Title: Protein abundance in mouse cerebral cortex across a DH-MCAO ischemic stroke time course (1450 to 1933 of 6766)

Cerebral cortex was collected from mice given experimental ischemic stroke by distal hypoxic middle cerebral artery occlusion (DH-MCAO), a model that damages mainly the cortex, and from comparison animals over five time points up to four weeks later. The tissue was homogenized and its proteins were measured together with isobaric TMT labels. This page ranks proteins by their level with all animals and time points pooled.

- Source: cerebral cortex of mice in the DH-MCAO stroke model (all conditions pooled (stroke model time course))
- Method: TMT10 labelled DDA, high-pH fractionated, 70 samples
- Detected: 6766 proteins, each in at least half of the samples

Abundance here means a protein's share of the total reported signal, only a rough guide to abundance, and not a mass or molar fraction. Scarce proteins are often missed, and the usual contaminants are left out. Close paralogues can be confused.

rank	gene	protein id	abundance (%)
1450	Arf5	P84084	0.017
1451	Gucy1b1	O54865	0.017
1452	Akr1e2	Q9DCT1	0.017
1453	Acss1	Q99NB1	0.017
1454	Htt	P42859	0.017
1455	Ctsl	P06797	0.017
1456	Sf3a3	Q9D554	0.017
1457	Pak3	Q61036	0.017
1458	Lrpap1	P55302	0.017
1459	Thy1	P01831	0.017
1460	Atp5f1e	P56382	0.017
1461	Prrc2a	Q7TSC1	0.017
1462	Adprs	Q8CG72	0.017
1463	Eif2a	Q8BJW6	0.017
1464	Gnas	Q6R0H7	0.016
1465	Dnal1	Q05A62	0.016
1466	Mtor	Q9JLN9	0.016
1467	Eloc	P83940	0.016
1468	Nmral1	Q8K2T1	0.016
1469	Ddx42	Q810A7	0.016
1470	Gk	Q64516	0.016
1471	Pld3	O35405	0.016
1472	Pten	O08586	0.016
1473	Ranbp2	Q9ERU9	0.016
1474	Fxr1	Q61584	0.016
1475	Rbp1	Q00915	0.016
1476	Rheb	Q921J2	0.016
1477	Rap2b	P61226	0.016
1478	Serpinc1	P32261	0.016
1479	Safb	D3YXK2	0.016
1480	Timm44	O35857	0.016
1481	Samhd1	Q60710	0.016
1482	Ctsz	Q9WUU7	0.016
1483	Vcpip1	Q8CDG3	0.016
1484	Dctn4	Q8CBY8	0.016
1485	Ctnnd2	O35927	0.016
1486	Lztfl1	Q9JHQ5	0.016
1487	Tpp1	O89023	0.016
1488	Zranb2	Q9R020	0.016
1489	Nceh1	Q8BLF1	0.016
1490	Ipo7	Q9EPL8	0.016
1491	Srsf7	Q8BL97	0.016
1492	Gorasp2	Q99JX3	0.016
1493	Cul4b	A2A432	0.016
1494	Ighm	P01872	0.016
1495	S100a1	P56565	0.016
1496	Slc4a10	Q5DTL9	0.016
1497	Ndufaf2	Q59J78	0.016
1498	Rhog	P84096	0.016
1499	Rps21	Q9CQR2	0.016
1500	Cbx5	Q61686	0.016
1501	Gmds	Q8K0C9	0.016
1502	Mtcl3	Q6NZL0	0.016
1503	Taok1	Q5F2E8	0.016
1504	Cpsf6	Q6NVF9	0.016
1505	Plg	P20918	0.016
1506	Osbp	Q3B7Z2	0.016
1507	Bcas1	Q80YN3	0.016
1508	Cyfip1	Q7TMB8	0.016
1509	Psmd5	Q8BJY1	0.016
1510	Arl3	Q9WUL7	0.016
1511	Ado	Q6PDY2	0.016
1512	Srpk2	O54781	0.016
1513	Fhl2	O70433	0.016
1514	Cntn2	Q61330	0.016
1515	Impact	O55091	0.016
1516	Sec13	Q9D1M0	0.016
1517	Dynll1	P63168	0.016
1518	Pfdn1	Q9CWM4	0.016
1519	Lactb	Q9EP89	0.016
1520	Mecr	Q9DCS3	0.016
1521	Cmtr1	Q9DBC3	0.016
1522	Shank2	Q80Z38	0.016
1523	Itgb2	P11835	0.016
1524	H1-2	P15864	0.016
1525	U2af1	Q9D883	0.016
1526	Iqgap1	Q9JKF1	0.016
1527	Erh	P84089	0.016
1528	Acad8	Q9D7B6	0.016
1529	Ctsa	P16675	0.016
1530	Micos13	Q8R404	0.016
1531	Cit	P49025	0.016
1532	Rab6b	P61294	0.016
1533	Agap3	Q8VHH5	0.016
1534	Acads	Q07417	0.016
1535	Rgs7	O54829	0.016
1536	Atp6v1f	Q9D1K2	0.016
1537	Evl	P70429	0.016
1538	Eif3f	Q9DCH4	0.016
1539	Nisch	Q80TM9	0.015
1540	Cyth2	P63034	0.015
1541	Plbd2	Q3TCN2	0.015
1542	Nploc4	P60670	0.015
1543	Fkbp5	Q64378	0.015
1544	Man2c1	Q91W89	0.015
1545	Atad3a	Q925I1	0.015
1546	Slc4a4	O88343	0.015
1547	Ap3m2	Q8R2R9	0.015
1548	Dnajb1	Q9QYJ3	0.015
1549	Trio	Q0KL02	0.015
1550	Tiprl	Q8BH58	0.015
1551	Prpsap1	Q9D0M1	0.015
1552	Rpl34	Q9D1R9	0.015
1553	Pmm2	Q9Z2M7	0.015
1554	Kif3a	P28741	0.015
1555	Clint1	Q99KN9	0.015
1556	Rpl9	P51410	0.015
1557	Pex5l	Q8C437	0.015
1558	Ttll12	Q3UDE2	0.015
1559	Map1s	Q8C052	0.015
1560	Nf1	Q04690	0.015
1561	Epha4	Q03137	0.015
1562	Ddx19a	Q61655	0.015
1563	Snrpn	P63163	0.015
1564	Ak5	Q920P5	0.015
1565	Ndufb4	Q9CQC7	0.015
1566	Fto	Q8BGW1	0.015
1567	Ak2	Q9WTP6	0.015
1568	Slc6a1	P31648	0.015
1569	Acox1	Q9R0H0	0.015
1570	Rpl18a	P62717	0.015
1571	Ndufb5	Q9CQH3	0.015
1572	Pdlim5	Q8CI51	0.015
1573	Ubxn6	Q99PL6	0.015
1574	RO60	O08848	0.015
1575	Tbce	Q8CIV8	0.015
1576	Ptpn23	Q6PB44	0.015
1577	Ramac	Q9CQY2	0.015
1578	Ppp1cb	P62141	0.015
1579	Gnaz	O70443	0.015
1580	Pithd1	Q8BWR2	0.015
1581	Dnajb11	Q99KV1	0.015
1582	Rpl35a	O55142	0.015
1583	Arhgap32	Q811P8	0.015
1584	Srp68	Q8BMA6	0.015
1585	Sh3kbp1	Q8R550	0.015
1586	Eipr1	Q8K0G5	0.015
1587	Ddc	O88533	0.015
1588	Dtd1	Q9DD18	0.015
1589	Clpp	O88696	0.015
1590	Itpa	Q9D892	0.015
1591	Cetn2	Q9R1K9	0.015
1592	Skt	A2AQ25	0.015
1593	Brsk2	Q69Z98	0.015
1594	Psmd7	P26516	0.015
1595	Acyp1	P56376	0.015
1596	Flot2	Q60634	0.015
1597	Hnrnph1	O35737	0.015
1598	Aplp1	Q03157	0.015
1599	Ahcyl2	Q68FL4	0.015
1600	Rps24	P62849	0.015
1601	Pycr3	Q9DCC4	0.015
1602	Clic1	Q9Z1Q5	0.015
1603	Snx3	O70492	0.015
1604	Cadm3	Q99N28	0.015
1605	Gak	Q99KY4	0.015
1606	Arpin	Q9D0A3	0.015
1607	Dhrs1	Q99L04	0.015
1608	Sh3bgrl3	Q91VW3	0.015
1609	Mydgf	Q9CPT4	0.015
1610	Rsu1	Q01730	0.015
1611	Afdn	Q9QZQ1	0.015
1612	Smc1a	Q9CU62	0.015
1613	Nova1	Q9JKN6	0.015
1614	Clasp1	Q80TV8	0.015
1615	Actn2	Q9JI91	0.015
1616	Nckipsd	Q9ESJ4	0.015
1617	Cfap36	Q8C6E0	0.015
1618	Rexo2	Q9D8S4	0.015
1619	Sema7a	Q9QUR8	0.015
1620	Prex1	Q69ZK0	0.015
1621	Raly	Q64012	0.015
1622	Agrn	A2ASQ1	0.014
1623	Grm3	Q9QYS2	0.014
1624	Cpne5	Q8JZW4	0.014
1625	Arpc1b	Q9WV32	0.014
1626	Farp1	F8VPU2	0.014
1627	Stx12	Q9ER00	0.014
1628	Fam169a	Q5XG69	0.014
1629	Naca	P70670	0.014
1630	Ciapin1	Q8WTY4	0.014
1631	Rpl19	P84099	0.014
1632	Rala	P63321	0.014
1633	Nsun2	Q1HFZ0	0.014
1634	Dclk2	Q6PGN3	0.014
1635	Hmgb3	O54879	0.014
1636	Mapk8ip3	Q9ESN9	0.014
1637	Habp4	Q9JKS5	0.014
1638	Pex19	Q8VCI5	0.014
1639	Mtap	Q9CQ65	0.014
1640	Ctps1	P70698	0.014
1641	Mtmr2	Q9Z2D1	0.014
1642	Ccdc25	Q78PG9	0.014
1643	Relch	Q148V7	0.014
1644	Rpl18	P35980	0.014
1645	Cstf2	Q8BIQ5	0.014
1646	Gng3	P63216	0.014
1647	Prxl2a	Q9CYH2	0.014
1648	Fsd1l	Q8BYN5	0.014
1649	Dcun1d1	Q9QZ73	0.014
1650	Cmbl	Q8R1G2	0.014
1651	Enoph1	Q8BGB7	0.014
1652	Ndufb9	Q9CQJ8	0.014
1653	Gcc2	Q8CHG3	0.014
1654	Arhgdib	Q61599	0.014
1655	Aldh18a1	Q9Z110	0.014
1656	Ndrg4	Q8BTG7	0.014
1657	Psph	Q99LS3	0.014
1658	Pnpt1	Q8K1R3	0.014
1659	Thnsl1	Q8BH55	0.014
1660	Eif3g	Q9Z1D1	0.014
1661	Pgrmc1	O55022	0.014
1662	Paip1	Q8VE62	0.014
1663	Bsg	P18572	0.014
1664	Ppp2r5e	Q61151	0.014
1665	Denr	Q9CQJ6	0.014
1666	Tfam	P40630	0.014
1667	Mgll	O35678	0.014
1668	Slc6a11	P31650	0.014
1669	Dip2a	Q8BWT5	0.014
1670	Uchl5	Q9WUP7	0.014
1671	Cadm1	Q8R5M8	0.014
1672	Tsfm	Q9CZR8	0.014
1673	Chchd6	Q91VN4	0.014
1674	Ndufs7	Q9DC70	0.014
1675	Exoc7	O35250	0.014
1676	Sacm1l	Q9EP69	0.014
1677	Aspscr1	Q8VBT9	0.014
1678	Rab1b	Q9D1G1	0.014
1679	Pdcd5	P56812	0.014
1680	Eif4a3	Q91VC3	0.014
1681	Itgam	P05555	0.014
1682	Stxbp5l	Q5DQR4	0.014
1683	Fis1	Q9CQ92	0.014
1684	Psmd9	Q9CR00	0.014
1685	Crkl	P47941	0.014
1686	Tecpr1	Q80VP0	0.014
1687	Naga	Q9QWR8	0.014
1688	Magi2	Q9WVQ1	0.014
1689	Btbd17	Q9DB72	0.014
1690	Ckm	P07310	0.014
1691	Flot1	O08917	0.014
1692	Gabra1	P62812	0.014
1693	Bclaf1	Q8K019	0.014
1694	Srsf6	Q3TWW8	0.014
1695	Atxn10	P28658	0.014
1696	Acsl1	P41216	0.014
1697	Anxa1	P10107	0.014
1698	Mark2	Q05512	0.014
1699	Aacs	Q9D2R0	0.014
1700	Akr1b8	P45377	0.014
1701	Aarsd1	Q3THG9	0.014
1702	Sh3gl3	Q62421	0.014
1703	Mtdh	Q80WJ7	0.014
1704	Camk2d	Q6PHZ2	0.014
1705	Myl4	P09541	0.014
1706	Tial1	P70318	0.014
1707	Ubfd1	Q78JW9	0.013
1708	Numbl	O08919	0.013
1709	Rab3gap1	Q80UJ7	0.013
1710	Wipf3	P0C7L0	0.013
1711	Gpcpd1	Q8C0L9	0.013
1712	Sec22b	O08547	0.013
1713	Cryab	P23927	0.013
1714	Prdx4	O08807	0.013
1715	Fbxo22	Q78JE5	0.013
1716	Magi1	Q6RHR9	0.013
1717	Gna13	P27601	0.013
1718	Pabpn1	Q8CCS6	0.013
1719	Smap2	Q7TN29	0.013
1720	Ppp1r2	Q9DCL8	0.013
1721	S100a13	P97352	0.013
1722	Maoa	Q64133	0.013
1723	Ech1	O35459	0.013
1724	Sumo2	P61957	0.013
1725	Synrg	Q5SV85	0.013
1726	Adam23	Q9R1V7	0.013
1727	Gnai1	B2RSH2	0.013
1728	Arl6ip5	Q8R5J9	0.013
1729	Eif6	O55135	0.013
1730	Ndufv3	Q8BK30	0.013
1731	Pcbp1	P60335	0.013
1732	Rbm25	B2RY56	0.013
1733	Nqo1	Q64669	0.013
1734	Coa7	Q921H9	0.013
1735	Vta1	Q9CR26	0.013
1736	Npl	Q9DCJ9	0.013
1737	Exoc1	Q8R3S6	0.013
1738	Sec23ip	Q6NZC7	0.013
1739	Tjp1	P39447	0.013
1740	Nol3	Q9D1X0	0.013
1741	Tcof1	O08784	0.013
1742	Scg3	P47867	0.013
1743	Gns	Q8BFR4	0.013
1744	Ero1a	Q8R180	0.013
1745	Galk1	Q9R0N0	0.013
1746	Psme1	P97371	0.013
1747	Taco1	Q8K0Z7	0.013
1748	Aprt	P08030	0.013
1749	Ggps1	Q9WTN0	0.013
1750	Rangap1	P46061	0.013
1751	Snrpa1	P57784	0.013
1752	Src	P05480	0.013
1753	Hdgfl2	Q3UMU9	0.013
1754	H4c1	P62806	0.013
1755	Myg1	Q9JK81	0.013
1756	Nudcd3	Q8R1N4	0.013
1757	Kctd16	Q5DTY9	0.013
1758	Acaca	Q5SWU9	0.013
1759	Nudt9	Q8BVU5	0.013
1760	Rbm3	O89086	0.013
1761	Trappc3	O55013	0.013
1762	Fgf12	P61329	0.013
1763	Abcf1	Q6P542	0.013
1764	Adgrl3	Q80TS3	0.013
1765	Acaa1a/Acaa1b	Q921H8	0.013
1766	Arl8b	Q9CQW2	0.013
1767	Chid1	Q922Q9	0.013
1768	Ablim1	Q8K4G5	0.013
1769	Ist1	Q9CX00	0.013
1770	Ca1	P13634	0.013
1771	Hapln2	Q9ESM3	0.013
1772	Ddah2	Q99LD8	0.013
1773	Sorbs1	Q62417	0.013
1774	Xdh	Q00519	0.013
1775	Enpp6	Q8BGN3	0.013
1776	Mtx2	O88441	0.013
1777	Ecpas	Q6PDI5	0.013
1778	Nrgn	P60761	0.013
1779	Pitpnm2	Q6ZPQ6	0.013
1780	Eci2	Q9WUR2	0.013
1781	Rpl15	Q9CZM2	0.013
1782	Actr1a	P61164	0.013
1783	Mtarc2	Q922Q1	0.013
1784	Atox1	O08997	0.013
1785	Abhd10	Q6PE15	0.013
1786	Ppm1b	P36993	0.013
1787	Scn2b	Q56A07	0.013
1788	Myh14	Q6URW6	0.013
1789	Strn3	Q9ERG2	0.013
1790	Fahd1	Q8R0F8	0.013
1791	Nudt2	P56380	0.013
1792	Cd47	Q61735	0.013
1793	Agfg1	Q8K2K6	0.013
1794	Cnpy2	Q9QXT0	0.013
1795	Get3	O54984	0.013
1796	Ptprs	B0V2N1	0.013
1797	Dtna	Q9D2N4	0.013
1798	Rps29	P62274	0.013
1799	Sult4a1	P63046	0.012
1800	Spon1	Q8VCC9	0.012
1801	Gstk1	Q9DCM2	0.012
1802	Pdpr	Q7TSQ8	0.012
1803	Gdap1l1	Q8VE33	0.012
1804	Eif4e	P63073	0.012
1805	Atp5mk	Q78IK2	0.012
1806	Eif5b	Q05D44	0.012
1807	Gatm	Q9D964	0.012
1808	Gfpt1	P47856	0.012
1809	Polr2a	P08775	0.012
1810	Rpl31	P62900	0.012
1811	Vat1	Q62465	0.012
1812	Msra	Q9D6Y7	0.012
1813	Csad	Q9DBE0	0.012
1814	Dpp9	Q8BVG4	0.012
1815	Lzic	Q8K3C3	0.012
1816	Shank3	Q4ACU6	0.012
1817	Rpl27a	P14115	0.012
1818	Bag6	Q9Z1R2	0.012
1819	Slc1a3	P56564	0.012
1820	Isoc2a	P85094	0.012
1821	Hexa	P29416	0.012
1822	Ilf2	Q9CXY6	0.012
1823	Rab8a	P55258	0.012
1824	Npc2	Q9Z0J0	0.012
1825	Htatsf1	Q8BGC0	0.012
1826	Pitpnc1	Q8K4R4	0.012
1827	Ssbp1	Q9CYR0	0.012
1828	Tacc1	Q6Y685	0.012
1829	Hspb1	P14602	0.012
1830	Dbt	P53395	0.012
1831	Zyx	Q62523	0.012
1832	Smarca2	Q6DIC0	0.012
1833	Nt5c2	Q3V1L4	0.012
1834	Cyb5r3	Q9DCN2	0.012
1835	Adgrl1	Q80TR1	0.012
1836	Rabgap1	A2AWA9	0.012
1837	Tpd52l2	Q9CYZ2	0.012
1838	Dnajb6	O54946	0.012
1839	Snw1	Q9CSN1	0.012
1840	Serpina1a	P07758	0.012
1841	Dnajc5	P60904	0.012
1842	Ak4	Q9WUR9	0.012
1843	Ckap4	Q8BMK4	0.012
1844	Fnta	Q61239	0.012
1845	Ly6h	Q9WUC3	0.012
1846	Ubqln1	Q8R317	0.012
1847	Usp47	Q8BY87	0.012
1848	Acsf3	Q3URE1	0.012
1849	Atp5me	Q06185	0.012
1850	Etf1	Q8BWY3	0.012
1851	Purg	Q8R4E6	0.012
1852	Nos1	Q9Z0J4	0.012
1853	Hint2	Q9D0S9	0.012
1854	Naa50	Q6PGB6	0.012
1855	Tanc2	A2A690	0.012
1856	Cspg5	Q71M36	0.012
1857	Cacna2d3	Q9Z1L5	0.012
1858	Skic8	Q9ERF3	0.012
1859	Ethe1	Q9DCM0	0.012
1860	Tp53bp1	P70399	0.012
1861	Vps33b	P59016	0.012
1862	Rhob	P62746	0.012
1863	Akt3	Q9WUA6	0.012
1864	Rps28	P62858	0.012
1865	Ndufb11	O09111	0.012
1866	Arsa	P50428	0.012
1867	Rabl6	Q5U3K5	0.012
1868	Cadm4	Q8R464	0.012
1869	Them4	Q3UUI3	0.012
1870	Gng2	P63213	0.012
1871	Supt5h	O55201	0.012
1872	Atp5f1d	Q9D3D9	0.012
1873	Ppm1f	Q8CGA0	0.012
1874	Snrpd3	P62320	0.012
1875	L2hgdh	Q91YP0	0.012
1876	Cpped1	Q8BFS6	0.012
1877	Reps1	O54916	0.012
1878	Mog	Q61885	0.012
1879	Actl6b	Q99MR0	0.012
1880	Cnbp	P53996	0.012
1881	Trappc4	Q9ES56	0.012
1882	Acbd3	Q8BMP6	0.012
1883	Irgq	Q8VIM9	0.012
1884	Copg1	Q9QZE5	0.012
1885	Itgav	P43406	0.012
1886	Brk1	Q91VR8	0.012
1887	Glrx	Q9QUH0	0.012
1888	Timm8a1	Q9WVA2	0.012
1889	Dgkb	Q6NS52	0.012
1890	Klc2	O88448	0.012
1891	Gmppb	Q8BTZ7	0.012
1892	Rpl37a	P61514	0.012
1893	Plcl1	Q3USB7	0.012
1894	Samm50	Q8BGH2	0.012
1895	Kpna3	O35344	0.012
1896	Metap1	Q8BP48	0.012
1897	Vwa8	Q8CC88	0.012
1898	Tsr2	Q8C8T8	0.012
1899	Rogdi	Q3TDK6	0.012
1900	Prune1	Q8BIW1	0.012
1901	Lhpp	Q9D7I5	0.012
1902	Prrt2	E9PUL5	0.012
1903	Myo6	Q64331	0.012
1904	Tbc1d24	Q3UUG6	0.012
1905	Gbe1	Q9D6Y9	0.012
1906	Rpl35	Q6ZWV7	0.012
1907	Coq9	Q8K1Z0	0.012
1908	Pdlim1	O70400	0.012
1909	Nqo2	Q9JI75	0.012
1910	Astn1	Q61137	0.012
1911	Bola2	Q8BGS2	0.012
1912	Rab3b	Q9CZT8	0.011
1913	Kctd12	Q6WVG3	0.011
1914	Nasp	Q99MD9	0.011
1915	Kgd4	Q9CQX8	0.011
1916	Cfdp1	O88271	0.011
1917	Serpina1e	Q00898	0.011
1918	Gga1	Q8R0H9	0.011
1919	Pank4	Q80YV4	0.011
1920	Olfm1	O88998	0.011
1921	Chm	Q9QXG2	0.011
1922	Rps5	P97461	0.011
1923	Exog	Q8C163	0.011
1924	Ndrg3	Q9QYF9	0.011
1925	Kyat3	Q71RI9	0.011
1926	Luc7l	Q9CYI4	0.011
1927	Cpox	P36552	0.011
1928	Rab5c	P35278	0.011
1929	Dnajc3	Q91YW3	0.011
1930	Map2k6	P70236	0.011
1931	Usp4	P35123	0.011
1932	Ptgr3	Q8BGC4	0.011
1933	Scamp1	Q8K021	0.011